Proteome of parental Lactiplantibacillus plantarum grown alone in chemically defined medium (rows 1–225 of 1801)

Lactiplantibacillus plantarum (formerly Lactobacillus plantarum) is a lactic acid bacterium that can make B vitamins such as riboflavin. This natural isolate was the starting strain for an adaptive evolution experiment. In that experiment it was co-cultured with a yeast engineered to be unable to make riboflavin, so that the whole community's growth selected for bacteria that secrete more of the vitamin. Here the unevolved strain was grown on its own in a chemically defined medium supplemented with amino acids, and whole-cell protein was analysed.

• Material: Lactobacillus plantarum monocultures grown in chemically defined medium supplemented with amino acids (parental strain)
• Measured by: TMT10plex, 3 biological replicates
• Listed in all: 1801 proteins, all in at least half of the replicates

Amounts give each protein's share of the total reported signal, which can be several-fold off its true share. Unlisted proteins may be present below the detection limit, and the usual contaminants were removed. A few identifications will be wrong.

{"rank": 1, "gene": "PYK", "name": "Pyruvate kinase", "amount (%)": 3.6}
{"rank": 2, "gene": "GAPB", "name": "Glyceraldehyde 3-phosphate dehydrogenase", "amount (%)": 2.6}
{"rank": 3, "gene": "tuf", "name": "Elongation factor Tu", "amount (%)": 2.3}
{"rank": 4, "gene": "FBA", "name": "Fructose-bisphosphate aldolase", "amount (%)": 1.6}
{"rank": 5, "gene": "pgk", "name": "Phosphoglycerate kinase", "amount (%)": 1.6}
{"rank": 6, "gene": "eno1", "name": "Enolase 1", "amount (%)": 1.2}
{"rank": 7, "gene": "ldhD", "name": "D-lactate dehydrogenase", "amount (%)": 1.2}
{"rank": 8, "gene": "NPR2", "name": "NADH peroxidase", "amount (%)": 1}
{"rank": 9, "gene": "ldh1", "name": "L-lactate dehydrogenase 1", "amount (%)": 0.91}
{"rank": 10, "gene": "purH", "name": "Bifunctional purine biosynthesis protein PurH", "amount (%)": 0.87}
{"rank": 11, "gene": "groEL", "name": "Chaperonin GroEL", "amount (%)": 0.83}
{"rank": 12, "gene": "CLPL", "name": "ATP-dependent Clp protease, ATP-binding subunit ClpL", "amount (%)": 0.78}
{"rank": 13, "gene": "fusA", "name": "Elongation factor G", "amount (%)": 0.75}
{"rank": 14, "gene": "pgi", "name": "Glucose-6-phosphate isomerase", "amount (%)": 0.74}
{"rank": 15, "gene": "HBSU", "name": "DNA-binding protein", "amount (%)": 0.68}
{"rank": 16, "gene": "lp_2659", "name": "Probable phosphoketolase 1", "amount (%)": 0.67}
{"rank": 17, "gene": "GALU", "name": "UTP--glucose-1-phosphate uridylyltransferase", "amount (%)": 0.67}
{"rank": 18, "gene": "OPPA", "name": "Oligopeptide ABC transporter, substrate binding protein", "amount (%)": 0.63}
{"rank": 19, "gene": "PEPC1", "name": "Aminopeptidase C", "amount (%)": 0.62}
{"rank": 20, "gene": "CLPE", "name": "ATP-dependent Clp protease, ATP-binding subunit ClpE", "amount (%)": 0.57}
{"rank": 21, "gene": "RPSA", "name": "30S ribosomal protein S1", "amount (%)": 0.55}
{"rank": 22, "gene": "ASD2", "name": "Aspartate-semialdehyde dehydrogenase", "amount (%)": 0.54}
{"rank": 23, "gene": "rpoC", "name": "DNA-directed RNA polymerase subunit beta'", "amount (%)": 0.51}
{"rank": 24, "gene": "tsf", "name": "Elongation factor Ts", "amount (%)": 0.51}
{"rank": 25, "gene": "purA", "name": "Adenylosuccinate synthetase", "amount (%)": 0.49}
{"rank": 26, "gene": "glyA", "name": "Serine hydroxymethyltransferase", "amount (%)": 0.48}
{"rank": 27, "gene": "LAI", "name": "Linoleic acid isomerase", "amount (%)": 0.47}
{"rank": 28, "gene": "GND2", "name": "6-phosphogluconate dehydrogenase, decarboxylating", "amount (%)": 0.47}
{"rank": 29, "gene": "PYCA", "name": "Pyruvate carboxylase", "amount (%)": 0.47}
{"rank": 30, "gene": "ASP1", "name": "Alkaline shock protein", "amount (%)": 0.45}
{"rank": 31, "gene": "LP_0535", "name": "CBS domain-containing protein", "amount (%)": 0.42}
{"rank": 32, "gene": "gpmA2", "name": "2,3-bisphosphoglycerate-dependent phosphoglycerate mutase 2", "amount (%)": 0.4}
{"rank": 33, "gene": "LP_3572", "name": "FAD-dependent pyridine nucleotide-disulphide oxidoreductase", "amount (%)": 0.4}
{"rank": 34, "gene": "GLNA", "name": "Glutamine synthetase", "amount (%)": 0.39}
{"rank": 35, "gene": "alaS", "name": "Alanine--tRNA ligase", "amount (%)": 0.38}
{"rank": 36, "gene": "PGM", "name": "Phosphoglucomutase", "amount (%)": 0.38}
{"rank": 37, "gene": "LP_2340", "name": "Universal stress protein", "amount (%)": 0.38}
{"rank": 38, "gene": "KAT", "name": "Catalase", "amount (%)": 0.37}
{"rank": 39, "gene": "rplE", "name": "Large ribosomal subunit protein uL5", "amount (%)": 0.37}
{"rank": 40, "gene": "PURB", "name": "Adenylosuccinate lyase", "amount (%)": 0.37}
{"rank": 41, "gene": "PEPN", "name": "Aminopeptidase", "amount (%)": 0.36}
{"rank": 42, "gene": "PTSI", "name": "Phosphoenolpyruvate-protein phosphotransferase", "amount (%)": 0.35}
{"rank": 43, "gene": "rpoB", "name": "DNA-directed RNA polymerase subunit beta", "amount (%)": 0.35}
{"rank": 44, "gene": "POLA", "name": "DNA polymerase I", "amount (%)": 0.34}
{"rank": 45, "gene": "argS", "name": "Arginine--tRNA ligase", "amount (%)": 0.33}
{"rank": 46, "gene": "LP_3413", "name": "Cell surface protein, CscA/DUF916 family", "amount (%)": 0.32}
{"rank": 47, "gene": "rplA", "name": "Large ribosomal subunit protein uL1", "amount (%)": 0.32}
{"rank": 48, "gene": "pyrG", "name": "CTP synthase", "amount (%)": 0.32}
{"rank": 49, "gene": "atpA", "name": "ATP synthase subunit alpha", "amount (%)": 0.31}
{"rank": 50, "gene": "RRP5", "name": "Two-component system response regulator", "amount (%)": 0.31}
{"rank": 51, "gene": "glmS", "name": "Glutamine--fructose-6-phosphate aminotransferase [isomerizing]", "amount (%)": 0.31}
{"rank": 52, "gene": "lysS", "name": "Lysine--tRNA ligase", "amount (%)": 0.31}
{"rank": 53, "gene": "prsA1", "name": "Foldase protein PrsA 1", "amount (%)": 0.3}
{"rank": 54, "gene": "rplD", "name": "Large ribosomal subunit protein uL4", "amount (%)": 0.3}
{"rank": 55, "gene": "LP_2993", "name": "Nucleotide-binding protein, universal stress protein UspA family", "amount (%)": 0.3}
{"rank": 56, "gene": "rpsG", "name": "Small ribosomal subunit protein uS7", "amount (%)": 0.29}
{"rank": 57, "gene": "NOX5", "name": "NADH oxidase", "amount (%)": 0.29}
{"rank": 58, "gene": "rpsB", "name": "Small ribosomal subunit protein uS2", "amount (%)": 0.29}
{"rank": 59, "gene": "HPF", "name": "Ribosome hibernation promoting factor", "amount (%)": 0.29}
{"rank": 60, "gene": "DPS1", "name": "DNA-binding ferritin-like protein, DPS family", "amount (%)": 0.28}
{"rank": 61, "gene": "FABI", "name": "Enoyl-[acyl-carrier-protein] reductase", "amount (%)": 0.27}
{"rank": 62, "gene": "NRDE", "name": "Ribonucleoside-diphosphate reductase", "amount (%)": 0.27}
{"rank": 63, "gene": "MREB1", "name": "Cell shape determining protein MreB", "amount (%)": 0.27}
{"rank": 64, "gene": "FUM", "name": "Fumarate hydratase class II", "amount (%)": 0.26}
{"rank": 65, "gene": "lp_1708", "name": "UPF0337 protein lp_1708", "amount (%)": 0.26}
{"rank": 66, "gene": "OPUA", "name": "Glycine betaine/carnitine/choline ABC transporter, ATP-binding protein", "amount (%)": 0.26}
{"rank": 67, "gene": "gltX", "name": "Glutamate--tRNA ligase", "amount (%)": 0.26}
{"rank": 68, "gene": "ACDH", "name": "Acetaldehyde dehydrogenase", "amount (%)": 0.26}
{"rank": 69, "gene": "ftsH", "name": "ATP-dependent zinc metalloprotease FtsH", "amount (%)": 0.26}
{"rank": 70, "gene": "ARAT2", "name": "Aminotransferase", "amount (%)": 0.25}
{"rank": 71, "gene": "LP_0201", "name": "ABC transporter, substrate binding protein", "amount (%)": 0.25}
{"rank": 72, "gene": "CITF", "name": "Citrate lyase alpha chain", "amount (%)": 0.25}
{"rank": 73, "gene": "purL", "name": "Phosphoribosylformylglycinamidine synthase subunit PurL", "amount (%)": 0.24}
{"rank": 74, "gene": "gatB", "name": "Aspartyl/glutamyl-tRNA(Asn/Gln) amidotransferase subunit B", "amount (%)": 0.24}
{"rank": 75, "gene": "prs1", "name": "Ribose-phosphate pyrophosphokinase 1", "amount (%)": 0.24}
{"rank": 76, "gene": "LP_1626", "name": "Phosphatase, dihydroxyacetone kinase family", "amount (%)": 0.24}
{"rank": 77, "gene": "hslU", "name": "ATP-dependent protease ATPase subunit HslU", "amount (%)": 0.24}
{"rank": 78, "gene": "TAGD1", "name": "Glycerol-3-phosphate cytidylyltransferase", "amount (%)": 0.23}
{"rank": 79, "gene": "pyrAB", "name": "Carbamoyl phosphate synthase pyrimidine-specific large chain", "amount (%)": 0.23}
{"rank": 80, "gene": "PEPO", "name": "Endopeptidase PepO", "amount (%)": 0.23}
{"rank": 81, "gene": "rpsE", "name": "Small ribosomal subunit protein uS5", "amount (%)": 0.23}
{"rank": 82, "gene": "GPD", "name": "Glucose-6-phosphate 1-dehydrogenase", "amount (%)": 0.23}
{"rank": 83, "gene": "LP_2230", "name": "ABM domain-containing protein", "amount (%)": 0.23}
{"rank": 84, "gene": "proS", "name": "Proline--tRNA ligase", "amount (%)": 0.23}
{"rank": 85, "gene": "LP_1838", "name": "Transcription regulator, LysR family", "amount (%)": 0.22}
{"rank": 86, "gene": "rplC", "name": "Large ribosomal subunit protein uL3", "amount (%)": 0.22}
{"rank": 87, "gene": "YCHF", "name": "Ribosome-binding ATPase YchF", "amount (%)": 0.22}
{"rank": 88, "gene": "rpoA", "name": "DNA-directed RNA polymerase subunit alpha", "amount (%)": 0.22}
{"rank": 89, "gene": "gatA", "name": "Glutamyl-tRNA(Gln) amidotransferase subunit A", "amount (%)": 0.22}
{"rank": 90, "gene": "metG", "name": "Methionine--tRNA ligase", "amount (%)": 0.22}
{"rank": 91, "gene": "CLPC", "name": "ATP-dependent Clp protease, ATP-binding subunit ClpC", "amount (%)": 0.21}
{"rank": 92, "gene": "LP_1000", "name": "Transcriptional attenuator, cell envelope-related, LytR family", "amount (%)": 0.21}
{"rank": 93, "gene": "rplB", "name": "Large ribosomal subunit protein uL2", "amount (%)": 0.21}
{"rank": 94, "gene": "guaA", "name": "GMP synthase [glutamine-hydrolyzing]", "amount (%)": 0.21}
{"rank": 95, "gene": "rpsD", "name": "Small ribosomal subunit protein uS4", "amount (%)": 0.21}
{"rank": 96, "gene": "dnaK", "name": "Chaperone protein DnaK", "amount (%)": 0.21}
{"rank": 97, "gene": "pfkA", "name": "ATP-dependent 6-phosphofructokinase", "amount (%)": 0.2}
{"rank": 98, "gene": "LP_0927", "name": "Hypothetical membrane protein", "amount (%)": 0.2}
{"rank": 99, "gene": "rpsJ", "name": "Small ribosomal subunit protein uS10", "amount (%)": 0.2}
{"rank": 100, "gene": "thrS", "name": "Threonine--tRNA ligase", "amount (%)": 0.2}
{"rank": 101, "gene": "recA", "name": "Protein RecA", "amount (%)": 0.2}
{"rank": 102, "gene": "pyrR1", "name": "Bifunctional protein PyrR 1", "amount (%)": 0.19}
{"rank": 103, "gene": "purC", "name": "Phosphoribosylaminoimidazole-succinocarboxamide synthase", "amount (%)": 0.19}
{"rank": 104, "gene": "MNTH3", "name": "Manganese transport protein", "amount (%)": 0.19}
{"rank": 105, "gene": "ACM2", "name": "Cell wall hydrolase/muramidase", "amount (%)": 0.19}
{"rank": 106, "gene": "aspS", "name": "Aspartate--tRNA ligase", "amount (%)": 0.19}
{"rank": 107, "gene": "rplW", "name": "Large ribosomal subunit protein uL23", "amount (%)": 0.18}
{"rank": 108, "gene": "ezrA", "name": "Septation ring formation regulator EzrA", "amount (%)": 0.18}
{"rank": 109, "gene": "rpsC", "name": "Small ribosomal subunit protein uS3", "amount (%)": 0.18}
{"rank": 110, "gene": "ADHE", "name": "Aldehyde-alcohol dehydrogenase", "amount (%)": 0.18}
{"rank": 111, "gene": "infB", "name": "Translation initiation factor IF-2", "amount (%)": 0.18}
{"rank": 112, "gene": "GSHR4", "name": "Glutathione reductase", "amount (%)": 0.18}
{"rank": 113, "gene": "FFH", "name": "Signal recognition particle protein", "amount (%)": 0.18}
{"rank": 114, "gene": "rplJ", "name": "Large ribosomal subunit protein uL10", "amount (%)": 0.18}
{"rank": 115, "gene": "rplK", "name": "Large ribosomal subunit protein uL11", "amount (%)": 0.18}
{"rank": 116, "gene": "secA", "name": "Protein translocase subunit SecA", "amount (%)": 0.18}
{"rank": 117, "gene": "ASNB1", "name": "Asparagine synthase (Glutamine-hydrolysing)", "amount (%)": 0.18}
{"rank": 118, "gene": "GYRA", "name": "DNA gyrase subunit A", "amount (%)": 0.18}
{"rank": 119, "gene": "rplF", "name": "Large ribosomal subunit protein uL6", "amount (%)": 0.18}
{"rank": 120, "gene": "dapH", "name": "2,3,4,5-tetrahydropyridine-2,6-dicarboxylate N-acetyltransferase", "amount (%)": 0.17}
{"rank": 121, "gene": "CFA2", "name": "Cyclopropane-fatty-acyl-phospholipid synthase", "amount (%)": 0.17}
{"rank": 122, "gene": "atpD", "name": "ATP synthase subunit beta", "amount (%)": 0.17}
{"rank": 123, "gene": "hisS", "name": "Histidine--tRNA ligase", "amount (%)": 0.17}
{"rank": 124, "gene": "fhs", "name": "Formate--tetrahydrofolate ligase", "amount (%)": 0.17}
{"rank": 125, "gene": "ileS", "name": "Isoleucine--tRNA ligase", "amount (%)": 0.17}
{"rank": 126, "gene": "rplI", "name": "Large ribosomal subunit protein bL9", "amount (%)": 0.17}
{"rank": 127, "gene": "LP_1354", "name": "Uncharacterized protein", "amount (%)": 0.17}
{"rank": 128, "gene": "fabZ", "name": "3-hydroxyacyl-[acyl-carrier-protein] dehydratase FabZ", "amount (%)": 0.17}
{"rank": 129, "gene": "rplN", "name": "Large ribosomal subunit protein uL14", "amount (%)": 0.17}
{"rank": 130, "gene": "rplU", "name": "Large ribosomal subunit protein bL21", "amount (%)": 0.17}
{"rank": 131, "gene": "NDH2", "name": "NADH dehydrogenase, membrane-anchored", "amount (%)": 0.17}
{"rank": 132, "gene": "PCRA", "name": "ATP-dependent DNA helicase", "amount (%)": 0.17}
{"rank": 133, "gene": "valS", "name": "Valine--tRNA ligase", "amount (%)": 0.16}
{"rank": 134, "gene": "leuS", "name": "Leucine--tRNA ligase", "amount (%)": 0.16}
{"rank": 135, "gene": "LP_0355", "name": "Multicopper oxidase", "amount (%)": 0.16}
{"rank": 136, "gene": "LP_1136", "name": "Oxidoreductase, NAD(P)-dependent", "amount (%)": 0.16}
{"rank": 137, "gene": "PBP2X", "name": "Transpeptidase (Penicillin binding protein 2B)", "amount (%)": 0.16}
{"rank": 138, "gene": "TRXB", "name": "Thioredoxin reductase", "amount (%)": 0.16}
{"rank": 139, "gene": "MLTG", "name": "Endolytic murein transglycosylase", "amount (%)": 0.16}
{"rank": 140, "gene": "rplO", "name": "Large ribosomal subunit protein uL15", "amount (%)": 0.16}
{"rank": 141, "gene": "HTRA", "name": "Serine protease HtrA", "amount (%)": 0.16}
{"rank": 142, "gene": "BCAT", "name": "Branched-chain amino acid aminotransferase", "amount (%)": 0.16}
{"rank": 143, "gene": "rpsM", "name": "Small ribosomal subunit protein uS13", "amount (%)": 0.16}
{"rank": 144, "gene": "glmU", "name": "Bifunctional protein GlmU", "amount (%)": 0.16}
{"rank": 145, "gene": "clpB", "name": "Chaperone protein ClpB", "amount (%)": 0.15}
{"rank": 146, "gene": "RNJ", "name": "Ribonuclease J", "amount (%)": 0.15}
{"rank": 147, "gene": "TYPA", "name": "Translation elongation factor, GTPase,TypA/BipA family", "amount (%)": 0.15}
{"rank": 148, "gene": "GUAB", "name": "GMP reductase", "amount (%)": 0.15}
{"rank": 149, "gene": "PEPF1", "name": "Oligoendopeptidase F", "amount (%)": 0.15}
{"rank": 150, "gene": "pox5", "name": "Pyruvate oxidase", "amount (%)": 0.15}
{"rank": 151, "gene": "HICD2", "name": "L-2-hydroxyisocaproate dehydrogenase", "amount (%)": 0.15}
{"rank": 152, "gene": "LP_2887", "name": "NADP oxidoreductase, coenzyme F420-dependent", "amount (%)": 0.15}
{"rank": 153, "gene": "metE", "name": "5-methyltetrahydropteroyltriglutamate--homocysteine methyltransferase", "amount (%)": 0.15}
{"rank": 154, "gene": "ACK2", "name": "Acetate kinase", "amount (%)": 0.15}
{"rank": 155, "gene": "rpsH", "name": "Small ribosomal subunit protein uS8", "amount (%)": 0.15}
{"rank": 156, "gene": "OPUC", "name": "Glycine betaine/carnitine/choline ABC transporter, substrate binding protein", "amount (%)": 0.15}
{"rank": 157, "gene": "PBP1A", "name": "Transpeptidase-transglycosylase (Penicillin binding protein 1A)", "amount (%)": 0.14}
{"rank": 158, "gene": "MIND", "name": "Site-determining protein", "amount (%)": 0.14}
{"rank": 159, "gene": "LP_0802", "name": "Polar amino acid ABC transporter, substrate binding and permease protein", "amount (%)": 0.14}
{"rank": 160, "gene": "dnaJ", "name": "Chaperone protein DnaJ", "amount (%)": 0.14}
{"rank": 161, "gene": "OPPF", "name": "Oligopeptide ABC transporter, ATP-binding protein", "amount (%)": 0.14}
{"rank": 162, "gene": "cinA", "name": "Putative competence-damage inducible protein", "amount (%)": 0.14}
{"rank": 163, "gene": "GADB", "name": "Glutamate decarboxylase", "amount (%)": 0.14}
{"rank": 164, "gene": "mnmA", "name": "tRNA-specific 2-thiouridylase MnmA", "amount (%)": 0.14}
{"rank": 165, "gene": "efp", "name": "Elongation factor P", "amount (%)": 0.14}
{"rank": 166, "gene": "asnS2", "name": "Asparagine--tRNA ligase 2", "amount (%)": 0.14}
{"rank": 167, "gene": "ALS", "name": "Acetolactate synthase", "amount (%)": 0.14}
{"rank": 168, "gene": "UVRA2", "name": "Excinuclease ABC, subunit A", "amount (%)": 0.14}
{"rank": 169, "gene": "LP_1146", "name": "Lipoprotein, pheromone", "amount (%)": 0.14}
{"rank": 170, "gene": "LP_3042", "name": "Multidrug ABC transporter, ATP-binding and permease protein", "amount (%)": 0.14}
{"rank": 171, "gene": "DACA1", "name": "Serine-type D-Ala-D-Ala carboxypeptidase", "amount (%)": 0.14}
{"rank": 172, "gene": "HICD3", "name": "L-2-hydroxyisocaproate dehydrogenase", "amount (%)": 0.13}
{"rank": 173, "gene": "rpsQ", "name": "Small ribosomal subunit protein uS17", "amount (%)": 0.13}
{"rank": 174, "gene": "TAGF2", "name": "CDP-glycerol glycerophosphotransferase / glycosyltransferase", "amount (%)": 0.13}
{"rank": 175, "gene": "LP_3045", "name": "Short-chain dehydrogenase/oxidoreductase,classical SDR family, subgroup 1", "amount (%)": 0.13}
{"rank": 176, "gene": "OPPD", "name": "Oligopeptide ABC transporter, ATP-binding protein", "amount (%)": 0.13}
{"rank": 177, "gene": "lp_0779", "name": "Nucleotide-binding protein lp_0779", "amount (%)": 0.13}
{"rank": 178, "gene": "LP_2350", "name": "Lipoprotein", "amount (%)": 0.13}
{"rank": 179, "gene": "LP_3256", "name": "DegV family protein", "amount (%)": 0.13}
{"rank": 180, "gene": "LP_2504", "name": "SAM-dependent methyltransferase", "amount (%)": 0.13}
{"rank": 181, "gene": "tig", "name": "Trigger factor", "amount (%)": 0.13}
{"rank": 182, "gene": "upp", "name": "Uracil phosphoribosyltransferase", "amount (%)": 0.13}
{"rank": 183, "gene": "nadE", "name": "NH(3)-dependent NAD(+) synthetase", "amount (%)": 0.13}
{"rank": 184, "gene": "uvrA", "name": "UvrABC system protein A", "amount (%)": 0.13}
{"rank": 185, "gene": "LP_2912", "name": "ABC transporter, ATP-binding protein", "amount (%)": 0.13}
{"rank": 186, "gene": "LP_2739", "name": "ABC transporter, ATP-binding protein", "amount (%)": 0.13}
{"rank": 187, "gene": "glyS", "name": "Glycine--tRNA ligase beta subunit", "amount (%)": 0.12}
{"rank": 188, "gene": "ASP2", "name": "Alkaline shock protein", "amount (%)": 0.12}
{"rank": 189, "gene": "guaC", "name": "GMP reductase", "amount (%)": 0.12}
{"rank": 190, "gene": "addA", "name": "ATP-dependent helicase/nuclease subunit A", "amount (%)": 0.12}
{"rank": 191, "gene": "rplT", "name": "Large ribosomal subunit protein bL20", "amount (%)": 0.12}
{"rank": 192, "gene": "PEPD2", "name": "Dipeptidase", "amount (%)": 0.12}
{"rank": 193, "gene": "murC", "name": "UDP-N-acetylmuramate--L-alanine ligase", "amount (%)": 0.12}
{"rank": 194, "gene": "mutS", "name": "DNA mismatch repair protein MutS", "amount (%)": 0.12}
{"rank": 195, "gene": "CITE", "name": "Citrate lyase, beta chain", "amount (%)": 0.12}
{"rank": 196, "gene": "serS2", "name": "Serine--tRNA ligase 2", "amount (%)": 0.12}
{"rank": 197, "gene": "PURK1", "name": "N5-carboxyaminoimidazole ribonucleotide synthase", "amount (%)": 0.12}
{"rank": 198, "gene": "LP_1573", "name": "Bifunctional protein: transcription regulator sugar kinase, ROK family", "amount (%)": 0.12}
{"rank": 199, "gene": "plsX", "name": "Phosphate acyltransferase", "amount (%)": 0.11}
{"rank": 200, "gene": "atpG", "name": "ATP synthase gamma chain", "amount (%)": 0.11}
{"rank": 201, "gene": "NADC1", "name": "Nicotinate phosphoribosyltransferase", "amount (%)": 0.11}
{"rank": 202, "gene": "glmM", "name": "Phosphoglucosamine mutase", "amount (%)": 0.11}
{"rank": 203, "gene": "NDH1", "name": "NADH dehydrogenase", "amount (%)": 0.11}
{"rank": 204, "gene": "PPX2", "name": "Exopolyphosphatase", "amount (%)": 0.11}
{"rank": 205, "gene": "rplM", "name": "Large ribosomal subunit protein uL13", "amount (%)": 0.11}
{"rank": 206, "gene": "LP_0783", "name": "Oligopeptide ABC transporter, substrate binding protein", "amount (%)": 0.11}
{"rank": 207, "gene": "LP_0018", "name": "Oligopeptide ABC transporter,oligopeptide-binding protein", "amount (%)": 0.11}
{"rank": 208, "gene": "LP_0928", "name": "DUF2273 domain-containing protein", "amount (%)": 0.11}
{"rank": 209, "gene": "queA", "name": "S-adenosylmethionine:tRNA ribosyltransferase-isomerase", "amount (%)": 0.11}
{"rank": 210, "gene": "HOM2", "name": "Homoserine dehydrogenase", "amount (%)": 0.11}
{"rank": 211, "gene": "CRTN", "name": "Dehydrosqualene desaturase", "amount (%)": 0.11}
{"rank": 212, "gene": "LP_3421", "name": "Extracellular protein,gamma-D-glutamate-meso-diaminopimelate muropeptidase", "amount (%)": 0.11}
{"rank": 213, "gene": "GLNQ2", "name": "Glutamine ABC transporter, ATP-binding protein", "amount (%)": 0.11}
{"rank": 214, "gene": "CFA1", "name": "Cyclopropane-fatty-acyl-phospholipid synthase", "amount (%)": 0.11}
{"rank": 215, "gene": "atpH", "name": "ATP synthase subunit delta", "amount (%)": 0.11}
{"rank": 216, "gene": "ddl", "name": "D-alanine--D-alanine ligase", "amount (%)": 0.11}
{"rank": 217, "gene": "RNR", "name": "Ribonuclease R", "amount (%)": 0.11}
{"rank": 218, "gene": "GABD", "name": "Succinate-semialdehyde dehydrogenase (NAD(P)+)", "amount (%)": 0.11}
{"rank": 219, "gene": "LP_1283", "name": "Membrane sulfatase, alkaline phosphatase superfamily protein", "amount (%)": 0.11}
{"rank": 220, "gene": "rexB", "name": "ATP-dependent helicase/deoxyribonuclease subunit B", "amount (%)": 0.1}
{"rank": 221, "gene": "murD", "name": "UDP-N-acetylmuramoylalanine--D-glutamate ligase", "amount (%)": 0.1}
{"rank": 222, "gene": "PBG9", "name": "6-phospho-beta-glucosidase", "amount (%)": 0.1}
{"rank": 223, "gene": "LP_3403", "name": "2,5 diketo-D-gluconic acid-like reductase, NADP dependent (Promiscuous)", "amount (%)": 0.1}
{"rank": 224, "gene": "LP_2589", "name": "Polyphosphate:nucleotide phosphotransferase,PPK2 family", "amount (%)": 0.1}
{"rank": 225, "gene": "RRP3", "name": "Two-component system response regulator,phosphate transport regulon", "amount (%)": 0.1}

Glycolytic enzymes, elongation factor Tu and both D- and L-lactate dehydrogenases lead the list, which fits a fermentative lactic acid bacterium; a phosphoketolase is also prominent, in line with this species' facultatively heterofermentative metabolism. Several purine biosynthesis enzymes (PurH, PurA, PurB) rank high. Purine synthesis supplies GTP, the precursor of riboflavin.